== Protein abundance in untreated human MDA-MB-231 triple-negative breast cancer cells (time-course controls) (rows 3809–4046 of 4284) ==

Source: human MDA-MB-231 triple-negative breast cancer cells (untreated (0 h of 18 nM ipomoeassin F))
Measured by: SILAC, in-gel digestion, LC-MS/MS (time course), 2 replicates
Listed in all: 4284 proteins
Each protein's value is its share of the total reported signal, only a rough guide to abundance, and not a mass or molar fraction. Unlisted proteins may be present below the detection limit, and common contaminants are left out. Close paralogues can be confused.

3809. TASOR Protein TASOR; 1.2 ppm
3810. CINP Cyclin-dependent kinase 2-interacting protein; 1.2 ppm
3811. SEC24A Protein transport protein Sec24A; 1.2 ppm, found in 1 of 2
3812. ABR Active breakpoint cluster region-related protein; 1.2 ppm
3813. MECP2 Methyl-CpG-binding protein 2; 1.2 ppm
3814. NDUFAF1 Complex I intermediate-associated protein 30, mitochondrial; 1.2 ppm
3815. TGFB2 Transforming growth factor beta-2 proprotein; 1.2 ppm
3816. COX16 Cytochrome c oxidase assembly protein COX16 homolog, mitochondrial; 1.2 ppm, found in 1 of 2
3817. BRAT1 Integrator complex assembly factor BRAT1; 1.2 ppm, found in 1 of 2
3818. CACTIN Splicing factor Cactin; 1.1 ppm, found in 1 of 2
3819. YIF1B Protein YIF1B; 1.1 ppm
3820. AXL Tyrosine-protein kinase receptor UFO; 1.1 ppm
3821. INTS2 Integrator complex subunit 2; 1.1 ppm
3822. ZDHHC13 Palmitoyltransferase ZDHHC13; 1.1 ppm
3823. NDFIP1 NEDD4 family-interacting protein 1; 1.1 ppm
3824. VPS26B Vacuolar protein sorting-associated protein 26B; 1.1 ppm
3825. FAT1 Protocadherin Fat 1; 1.1 ppm
3826. MINDY3 Ubiquitin carboxyl-terminal hydrolase MINDY-3; 1.1 ppm, found in 1 of 2
3827. GALNT7 N-acetylgalactosaminyltransferase 7; 1.1 ppm, found in 1 of 2
3828. F11R Junctional adhesion molecule A; 1.1 ppm
3829. TRIP4 Activating signal cointegrator 1; 1.1 ppm, found in 1 of 2
3830. WDR45B WD repeat domain phosphoinositide-interacting protein 3; 1.1 ppm
3831. SLC30A9 Proton-coupled zinc antiporter SLC30A9, mitochondrial; 1.1 ppm
3832. SKA1 SKA complex subunit 1; 1.1 ppm
3833. DAXX Death domain-associated protein 6; 1.1 ppm
3834. DNAJB2 DnaJ homolog subfamily B member 2; 1.1 ppm
3835. GRAMD2B GRAM domain-containing protein 2B; 1.1 ppm
3836. COG4 Conserved oligomeric Golgi complex subunit 4; 1.1 ppm, found in 1 of 2
3837. SEC16A Protein transport protein Sec16A; 1.1 ppm
3838. ANAPC4 Anaphase-promoting complex subunit 4; 1.1 ppm
3839. AFAP1 Actin filament-associated protein 1; 1.1 ppm, found in 1 of 2
3840. WIPI1 WD repeat domain phosphoinositide-interacting protein 1; 1.1 ppm
3841. MTCL2 Microtubule cross-linking factor 2; 1.1 ppm, found in 1 of 2
3842. CDH11 Cadherin-11; 1.1 ppm
3843. HDHD2 Haloacid dehalogenase-like hydrolase domain-containing protein 2; 1.1 ppm, found in 1 of 2
3844. VKORC1L1 Vitamin K epoxide reductase complex subunit 1-like protein 1; 1.1 ppm, found in 1 of 2
3845. ERRFI1 ERBB receptor feedback inhibitor 1; 1.1 ppm, found in 1 of 2
3846. KIF14 Kinesin-like protein KIF14; 1.1 ppm
3847. PUDP Pseudouridine-5'-phosphatase; 1.1 ppm
3848. SRC Proto-oncogene tyrosine-protein kinase Src; 1.1 ppm
3849. PANK4 4'-phosphopantetheine phosphatase; 1 ppm, found in 1 of 2
3850. SMARCC1 SWI/SNF complex subunit SMARCC1; 1 ppm
3851. MYO9B Unconventional myosin-IXb; 1 ppm
3852. NAT14 Probable N-acetyltransferase 14; 1 ppm, found in 1 of 2
3853. TRABD TraB domain-containing protein; 1 ppm
3854. NBAS NBAS subunit of NRZ tethering complex; 1 ppm
3855. NOC4L Nucleolar complex protein 4 homolog; 1 ppm, found in 1 of 2
3856. PIP4K2B Phosphatidylinositol 5-phosphate 4-kinase type-2 beta; 1 ppm
3857. BORCS6 BLOC-1-related complex subunit 6; 1 ppm
3858. MCAT Malonyl-CoA-acyl carrier protein transacylase, mitochondrial; 1 ppm
3859. STRN3 Striatin-3; 1 ppm
3860. ANKRD17 Ankyrin repeat domain-containing protein 17; 1 ppm
3861. ASPM Abnormal spindle-like microcephaly-associated protein; 1 ppm
3862. SPAG5 Sperm-associated antigen 5; 1 ppm
3863. NCOR2 Nuclear receptor corepressor 2; 1 ppm
3864. UBE3A Ubiquitin-protein ligase E3A; 1 ppm, found in 1 of 2
3865. ACP2 Lysosomal acid phosphatase; 1 ppm
3866. TJAP1 Tight junction-associated protein 1; 1 ppm
3867. BIRC5 Baculoviral IAP repeat-containing protein 5; 1 ppm
3868. C1GALT1C1 C1GALT1-specific chaperone 1; 0.99 ppm
3869. C1orf52 UPF0690 protein C1orf52; 0.99 ppm
3870. C6orf47 Uncharacterized protein C6orf47; 0.99 ppm
3871. TUBGCP3 Gamma-tubulin complex component 3; 0.99 ppm, found in 1 of 2
3872. LRWD1 Leucine-rich repeat and WD repeat-containing protein 1; 0.99 ppm
3873. CCDC88A Girdin; 0.98 ppm
3874. PXDN Peroxidasin homolog; 0.97 ppm
3875. SMURF2 E3 ubiquitin-protein ligase SMURF2; 0.96 ppm, found in 1 of 2
3876. ANKRD28 Serine/threonine-protein phosphatase 6 regulatory ankyrin repeat subunit A; 0.96 ppm
3877. CETN3 Centrin-3; 0.96 ppm
3878. TTC17 Tetratricopeptide repeat protein 17; 0.96 ppm
3879. TMEM41A Transmembrane protein 41A; 0.96 ppm
3880. TRAFD1 TRAF-type zinc finger domain-containing protein 1; 0.95 ppm
3881. ITPRID2 Protein ITPRID2; 0.95 ppm
3882. ZFYVE16 Zinc finger FYVE domain-containing protein 16; 0.95 ppm
3883. PACS1 Phosphofurin acidic cluster sorting protein 1; 0.94 ppm
3884. MGAT2 Alpha-1,6-mannosyl-glycoprotein 2-beta-N-acetylglucosaminyltransferase; 0.94 ppm
3885. RPF1 Ribosome production factor 1; 0.94 ppm, found in 1 of 2
3886. TUFT1 Tuftelin; 0.93 ppm
3887. XXYLT1 Xyloside xylosyltransferase 1; 0.93 ppm, found in 1 of 2
3888. ORC5 Origin recognition complex subunit 5; 0.93 ppm, found in 1 of 2
3889. REPS1 RalBP1-associated Eps domain-containing protein 1; 0.92 ppm, found in 1 of 2
3890. RASA2 Ras GTPase-activating protein 2; 0.92 ppm, found in 1 of 2
3891. AMD1 S-adenosylmethionine decarboxylase proenzyme; 0.92 ppm
3892. TSC22D4 TSC22 domain family protein 4; 0.92 ppm, found in 1 of 2
3893. MAGEC1 Melanoma-associated antigen C1; 0.92 ppm, found in 1 of 2
3894. SCAF1 Splicing factor, arginine/serine-rich 19; 0.92 ppm
3895. MPZL1 Myelin protein zero-like protein 1; 0.92 ppm
3896. RIF1 Telomere-associated protein RIF1; 0.92 ppm
3897. GATC Glutamyl-tRNA(Gln) amidotransferase subunit C, mitochondrial; 0.91 ppm
3898. WASH3P/WASH2P/WASH6P/… Putative WAS protein family homolog 3; 0.91 ppm, found in 1 of 2
3899. LLGL2 LLGL scribble cell polarity complex component 2; 0.91 ppm
3900. ABT1 Activator of basal transcription 1; 0.91 ppm
3901. LRR1 Leucine-rich repeat protein 1; 0.91 ppm, found in 1 of 2
3902. RAB29 Ras-related protein Rab-7L1; 0.9 ppm, found in 1 of 2
3903. TCEA3 Transcription elongation factor A protein 3; 0.89 ppm
3904. ATG2A Autophagy-related protein 2 homolog A; 0.89 ppm
3905. PPP1R10 Serine/threonine-protein phosphatase 1 regulatory subunit 10; 0.89 ppm, found in 1 of 2
3906. SYDE1 Rho GTPase-activating protein SYDE1; 0.89 ppm
3907. MTFP1 Mitochondrial fission process protein 1; 0.89 ppm
3908. MED21 Mediator of RNA polymerase II transcription subunit 21; 0.89 ppm, found in 1 of 2
3909. EXOC1 Exocyst complex component 1; 0.89 ppm, found in 1 of 2
3910. CLP1 Polyribonucleotide 5'-hydroxyl-kinase Clp1; 0.88 ppm
3911. PXMP4 Peroxisomal membrane protein 4; 0.88 ppm
3912. EEF1A2 Elongation factor 1-alpha 2; 0.87 ppm, found in 1 of 2
3913. ZFTRAF1 Zinc finger TRAF-type-containing protein 1; 0.87 ppm
3914. CNOT1 CCR4-NOT transcription complex subunit 1; 0.87 ppm
3915. ERI3 ERI1 exoribonuclease 3; 0.86 ppm, found in 1 of 2
3916. GRIPAP1 GRIP1-associated protein 1; 0.86 ppm, found in 1 of 2
3917. TNFAIP2 Tumor necrosis factor alpha-induced protein 2; 0.86 ppm
3918. ALKBH5 RNA demethylase ALKBH5; 0.85 ppm, found in 1 of 2
3919. XAB2 Pre-mRNA-splicing factor SYF1; 0.85 ppm, found in 1 of 2
3920. DNAL1 Dynein axonemal light chain 1; 0.85 ppm
3921. CISD3 CDGSH iron-sulfur domain-containing protein 3, mitochondrial; 0.85 ppm
3922. ARL2BP ADP-ribosylation factor-like protein 2-binding protein; 0.85 ppm
3923. SAMD9 Sterile alpha motif domain-containing protein 9; 0.85 ppm
3924. TP53BP2 Apoptosis-stimulating of p53 protein 2; 0.85 ppm
3925. TRIP12 E3 ubiquitin-protein ligase TRIP12; 0.85 ppm
3926. PDXDC1/PDXDC2P Pyridoxal-dependent decarboxylase domain-containing protein 1; 0.85 ppm, found in 1 of 2
3927. BCL2L12 Bcl-2-like protein 12; 0.85 ppm, found in 1 of 2
3928. CCDC90B Coiled-coil domain-containing protein 90B, mitochondrial; 0.84 ppm
3929. MRPL30 Large ribosomal subunit protein uL30m; 0.83 ppm, found in 1 of 2
3930. GALNT4 Polypeptide N-acetylgalactosaminyltransferase 4; 0.83 ppm, found in 1 of 2
3931. TMEM9B Transmembrane protein 9B; 0.83 ppm, found in 1 of 2
3932. SRGAP2/SRGAP2B/SRGAP2C/… SLIT-ROBO Rho GTPase-activating protein 2; 0.83 ppm, found in 1 of 2
3933. CYP20A1 Cytochrome P450 20A1; 0.82 ppm
3934. TMEM63A Mechanosensitive cation channel TMEM63A; 0.82 ppm, found in 1 of 2
3935. DNTTIP1 Deoxynucleotidyltransferase terminal-interacting protein 1; 0.81 ppm, found in 1 of 2
3936. PRH1 Salivary acidic proline-rich phosphoprotein 1/2; 0.81 ppm
3937. ADNP Activity-dependent neuroprotector homeobox protein; 0.81 ppm
3938. LRCH3 DISP complex protein LRCH3; 0.81 ppm, found in 1 of 2
3939. DNLZ DNL-type zinc finger protein; 0.81 ppm, found in 1 of 2
3940. HMCES Abasic site processing protein HMCES; 0.81 ppm
3941. NDUFAF5 Arginine-hydroxylase NDUFAF5, mitochondrial; 0.81 ppm
3942. RCOR1 REST corepressor 1; 0.8 ppm
3943. PLSCR3 Phospholipid scramblase 3; 0.8 ppm, found in 1 of 2
3944. NFYB Nuclear transcription factor Y subunit beta; 0.8 ppm
3945. GLYR1 Cytokine-like nuclear factor N-PAC; 0.8 ppm
3946. RBM24/RBM38 RNA-binding protein 24; 0.8 ppm
3947. UPRT Uracil phosphoribosyltransferase homolog; 0.8 ppm
3948. NEDD4 E3 ubiquitin-protein ligase NEDD4; 0.8 ppm, found in 1 of 2
3949. RIT1 GTP-binding protein Rit1; 0.8 ppm
3950. GOLGA4 Golgin subfamily A member 4; 0.79 ppm
3951. ARHGEF12 Rho guanine nucleotide exchange factor 12; 0.79 ppm
3952. M6PR Cation-dependent mannose-6-phosphate receptor; 0.79 ppm, found in 1 of 2
3953. CCN2 CCN family member 2; 0.79 ppm
3954. YIF1A Protein YIF1A; 0.79 ppm
3955. DNAJC1 DnaJ homolog subfamily C member 1; 0.78 ppm, found in 1 of 2
3956. MAPKAPK5 MAP kinase-activated protein kinase 5; 0.78 ppm, found in 1 of 2
3957. INTS3 Integrator complex subunit 3; 0.78 ppm, found in 1 of 2
3958. ENDOG Endonuclease G, mitochondrial; 0.77 ppm
3959. SBNO1 Protein strawberry notch homolog 1; 0.77 ppm
3960. VRK2 Serine/threonine-protein kinase VRK2; 0.77 ppm, found in 1 of 2
3961. GSTCD Glutathione S-transferase C-terminal domain-containing protein; 0.77 ppm
3962. MED1 Mediator of RNA polymerase II transcription subunit 1; 0.77 ppm
3963. SPOUT1 28S rRNA (uridine-N(3))-methyltransferase; 0.77 ppm, found in 1 of 2
3964. SH3BP4 SH3 domain-binding protein 4; 0.76 ppm
3965. MZT2B/MZT2A Mitotic-spindle organizing protein 2B; 0.76 ppm
3966. TBC1D9B TBC1 domain family member 9B; 0.75 ppm
3967. MRPL33 Large ribosomal subunit protein bL33m; 0.75 ppm
3968. ARFGAP3 ADP-ribosylation factor GTPase-activating protein 3; 0.75 ppm
3969. SLU7 Pre-mRNA-splicing factor SLU7; 0.75 ppm
3970. CDC42EP4 Cdc42 effector protein 4; 0.75 ppm
3971. RBM26/RBM27 RNA-binding protein 26; 0.75 ppm, found in 1 of 2
3972. WDR33 pre-mRNA 3' end processing protein WDR33; 0.75 ppm
3973. ATP13A2 Polyamine-transporting ATPase 13A2; 0.74 ppm
3974. NUDT15 Nucleotide triphosphate diphosphatase NUDT15; 0.74 ppm, found in 1 of 2
3975. PDLIM2 PDZ and LIM domain protein 2; 0.74 ppm, found in 1 of 2
3976. GRK2/GRK3 Beta-adrenergic receptor kinase 1; 0.74 ppm, found in 1 of 2
3977. OXCT1 Succinyl-CoA:3-ketoacid coenzyme A transferase 1, mitochondrial; 0.73 ppm
3978. CDC40 Pre-mRNA-processing factor 17; 0.73 ppm, found in 1 of 2
3979. DHX36 ATP-dependent DNA/RNA helicase DHX36; 0.73 ppm, found in 1 of 2
3980. KDM3B Lysine-specific demethylase 3B; 0.73 ppm
3981. TDRD7 Tudor domain-containing protein 7; 0.72 ppm
3982. APAF1 Apoptotic protease-activating factor 1; 0.72 ppm, found in 1 of 2
3983. URM1 Ubiquitin-related modifier 1; 0.72 ppm
3984. GALT Galactose-1-phosphate uridylyltransferase; 0.71 ppm
3985. TRIM33 E3 ubiquitin-protein ligase TRIM33; 0.71 ppm
3986. PEX5 Peroxisomal targeting signal 1 receptor; 0.71 ppm, found in 1 of 2
3987. NKIRAS1 NF-kappa-B inhibitor-interacting Ras-like protein 1; 0.71 ppm
3988. PUS1 Pseudouridylate synthase 1 homolog; 0.7 ppm, found in 1 of 2
3989. TAF7 Transcription initiation factor TFIID subunit 7; 0.7 ppm, found in 1 of 2
3990. ITCH E3 ubiquitin-protein ligase Itchy homolog; 0.7 ppm
3991. LAMB2 Laminin subunit beta-2; 0.69 ppm
3992. GPN3 GPN-loop GTPase 3; 0.68 ppm, found in 1 of 2
3993. CUL7/CUL9 Cullin-7; 0.68 ppm, found in 1 of 2
3994. NSMCE3 Non-structural maintenance of chromosomes element 3 homolog; 0.68 ppm, found in 1 of 2
3995. PHLDB2 Pleckstrin homology-like domain family B member 2; 0.68 ppm
3996. SYNE3 Nesprin-3; 0.67 ppm, found in 1 of 2
3997. PPP4R2 Serine/threonine-protein phosphatase 4 regulatory subunit 2; 0.67 ppm
3998. CNEP1R1 Nuclear envelope phosphatase-regulatory subunit 1; 0.67 ppm, found in 1 of 2
3999. KIF13B Kinesin-like protein KIF13B; 0.67 ppm
4000. HSD17B8 (3R)-3-hydroxyacyl-CoA dehydrogenase; 0.66 ppm, found in 1 of 2
4001. SSNA1 Microtubule nucleation factor SSNA1; 0.66 ppm
4002. STARD7 StAR-related lipid transfer protein 7, mitochondrial; 0.66 ppm, found in 1 of 2
4003. CTR9 RNA polymerase-associated protein CTR9 homolog; 0.66 ppm, found in 1 of 2
4004. TUBGCP2 Gamma-tubulin complex component 2; 0.66 ppm, found in 1 of 2
4005. ATRX Transcriptional regulator ATRX; 0.65 ppm
4006. TXNIP Thioredoxin-interacting protein; 0.65 ppm, found in 1 of 2
4007. TAB1 TGF-beta-activated kinase 1 and MAP3K7-binding protein 1; 0.65 ppm, found in 1 of 2
4008. ANKFY1 Rabankyrin-5; 0.65 ppm, found in 1 of 2
4009. NEK6 Serine/threonine-protein kinase Nek6; 0.64 ppm, found in 1 of 2
4010. NSD2 Histone-lysine N-methyltransferase NSD2; 0.64 ppm
4011. GAA Lysosomal alpha-glucosidase; 0.64 ppm
4012. TRAPPC11 Trafficking protein particle complex subunit 11; 0.63 ppm, found in 1 of 2
4013. MOCS1 Molybdenum cofactor biosynthesis protein 1; 0.63 ppm
4014. DMAC2L ATP synthase subunit s, mitochondrial; 0.62 ppm
4015. LAMC1 Laminin subunit gamma-1; 0.62 ppm
4016. PLK1 Serine/threonine-protein kinase PLK1; 0.62 ppm, found in 1 of 2
4017. BPGM Bisphosphoglycerate mutase; 0.62 ppm
4018. KIF1B Kinesin-like protein KIF1B; 0.62 ppm
4019. NBN Nibrin; 0.62 ppm, found in 1 of 2
4020. PARP12 Protein mono-ADP-ribosyltransferase PARP12; 0.61 ppm, found in 1 of 2
4021. ZYG11B Protein zyg-11 homolog B; 0.6 ppm
4022. SELENOH Selenoprotein H; 0.6 ppm
4023. CHAC2 Glutathione-specific gamma-glutamylcyclotransferase 2; 0.6 ppm
4024. SNTB2 Beta-2-syntrophin; 0.6 ppm, found in 1 of 2
4025. UTP20 Small subunit processome component 20 homolog; 0.6 ppm, found in 1 of 2
4026. L3HYPDH Trans-3-hydroxy-L-proline dehydratase; 0.6 ppm, found in 1 of 2
4027. SLBP Histone RNA hairpin-binding protein; 0.59 ppm, found in 1 of 2
4028. TMEM115 Transmembrane protein 115; 0.59 ppm, found in 1 of 2
4029. PCIF1 mRNA (2'-O-methyladenosine-N(6)-)-methyltransferase; 0.59 ppm, found in 1 of 2
4030. DCAKD Dephospho-CoA kinase domain-containing protein; 0.59 ppm
4031. IVL Involucrin; 0.59 ppm, found in 1 of 2
4032. MECR Enoyl-[acyl-carrier-protein] reductase, mitochondrial; 0.59 ppm, found in 1 of 2
4033. EHMT2 Histone-lysine N-methyltransferase EHMT2; 0.59 ppm, found in 1 of 2
4034. CENPF Centromere protein F; 0.57 ppm
4035. PGGT1B Geranylgeranyl transferase type-1 subunit beta; 0.57 ppm
4036. SLC44A1 Choline transporter-like protein 1; 0.56 ppm
4037. FTSJ1 tRNA (cytidine(32)/guanosine(34)-2'-O)-methyltransferase; 0.56 ppm
4038. PAF1 RNA polymerase II-associated factor 1 homolog; 0.56 ppm, found in 1 of 2
4039. VSNL1 Visinin-like protein 1; 0.56 ppm, found in 1 of 2
4040. RABGEF1 Rab5 GDP/GTP exchange factor; 0.56 ppm, found in 1 of 2
4041. GORAB RAB6-interacting golgin; 0.55 ppm, found in 1 of 2
4042. SLC27A1 Long-chain fatty acid transport protein 1; 0.55 ppm
4043. MTCL1 Microtubule cross-linking factor 1; 0.54 ppm
4044. ARMC10 Armadillo repeat-containing protein 10; 0.54 ppm, found in 1 of 2
4045. ESF1 ESF1 homolog; 0.54 ppm
4046. FRMPD3 FERM and PDZ domain-containing protein 3; 0.54 ppm